ureE, Urease accessory protein UreE, Yersinia pestis

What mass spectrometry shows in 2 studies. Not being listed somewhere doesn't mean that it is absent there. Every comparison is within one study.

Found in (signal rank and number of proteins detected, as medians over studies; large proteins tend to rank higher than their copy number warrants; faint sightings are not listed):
- cultured cells  #83 of 1600 (1 study)
- flea proventriculus (Yersinia pestis with Xenopsylla cheopis)  #640 of 1300 (1 study)

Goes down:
- hdfR deletion vs wild type, grown at 21 °C, in Yersinia pestis KIM10+ grown in LB broth at 21 °C to mid-exponential phase: 1.5-fold (n=5)
- hdfR deletion vs wild type, grown at 37 °C, in Yersinia pestis KIM10+ grown in LB broth at 37 °C to mid-exponential phase: 3.7-fold (n=5)